## Elongation factor P (EF-P) family protein (At3g08740) in Arabidopsis thaliana

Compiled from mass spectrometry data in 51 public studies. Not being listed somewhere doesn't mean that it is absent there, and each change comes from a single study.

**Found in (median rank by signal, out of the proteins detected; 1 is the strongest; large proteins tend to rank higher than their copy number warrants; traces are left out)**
shoot; no. 430 of 4800 (4 studies, 310 to 1100)
whole plant; no. 500 of 4600 (5 studies, 460 to 1500)
rosette; no. 420 of 2500 (5 studies, 180 to 600)
leaf; no. 430 of 2300 (14 studies, middle half 380 to 580)
seedling; no. 660 of 4200 (16 studies, middle half 430 to 1400)
seedling (Arabidopsis thaliana with Actinacidiphila bryophytorum); no. 530 of 2400 (1 study)
seedling (Arabidopsis thaliana with Actinacidiphila cocklensis); no. 560 of 2400 (1 study)
seed; no. 1200 of 4600 (2 studies, 870 to 1600)
leaf epidermis (Arabidopsis thaliana with Fusarium graminearum); no. 1200 of 3600 (1 study)
leaf epidermis; no. 1800 of 3700 (1 study)
dry seed; no. 1700 of 2800 (1 study)

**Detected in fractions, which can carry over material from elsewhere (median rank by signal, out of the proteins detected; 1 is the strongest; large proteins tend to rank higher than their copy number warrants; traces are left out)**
leaf, ammonium sulfate fraction; no. 210 of 1300 (1 study)
seed, monosomes; no. 1300 of 6300 (1 study)

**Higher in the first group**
apoplastic cell wall-associated proteins extracted with CaCl2 from rosettes of Arabidopsis thaliana accession Col-0; cold acclimation vs non-acclimated: 1.7× (n=4)
seeds of Arabidopsis thaliana Col-0; 48 h vs 26 h after imbibition: 4.3× (n=3)
seeds of Arabidopsis thaliana Col-0; 72 h vs 48 h after imbibition: 3.6× (n=3)
seedlings of Arabidopsis thaliana Col-0; clpc1 mutant vs wild type: 1.5× (n=3)
whole seedlings of Arabidopsis thaliana Col-0 grown 3 days in the dark; 24 h white light vs 0 h (etiolated): 2.4× (n=3)
whole seedlings of Arabidopsis thaliana Col-0 grown 3 days in the dark; 48 h white light vs 0 h (etiolated): 2.7× (n=3)
whole seedlings of Arabidopsis thaliana Col-0 grown 3 days in the dark; 72 h white light vs 0 h (etiolated): 3.1× (n=3)
whole seedlings of Arabidopsis thaliana Col-0 grown 3 days in the dark; 96 h white light vs 0 h (etiolated): 2.8× (n=3)

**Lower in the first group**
Arabidopsis thaliana Col-0 plants; nitrogen starvation vs control with nitrogen: 2.2× (n=4)
Arabidopsis thaliana plants; nitrogen starvation vs control with nitrogen, in atg5 knockout: 3.6× (n=4)
Arabidopsis thaliana plants; nitrogen starvation vs control with nitrogen, in atg7 knockout: 1.6× (n=4)
Arabidopsis thaliana plants; nitrogen starvation vs control with nitrogen, in atg8 nine-gene mutant: 1.6× (n=4)

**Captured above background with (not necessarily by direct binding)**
anti-GFP pull-downs from 14-day-old Arabidopsis thaliana seedlings; NFU1-GFP pull-down vs GFP alone: quantified only in NFU1-GFP (n=4)
anti-GFP pull-downs of granule-enriched lysate from Arabidopsis thaliana seedlings grown in liquid culture at room temperature; GAPCP1-GFP pull-down vs GFP alone: quantified only in GAPCP1-GFP (n=4)
anti-GFP pull-downs from Arabidopsis thaliana seedlings; GFP-AGO1 pull-down vs Col-0 (no GFP) control pull-down, both after 1 h at 37°C: 8.5× (n=4)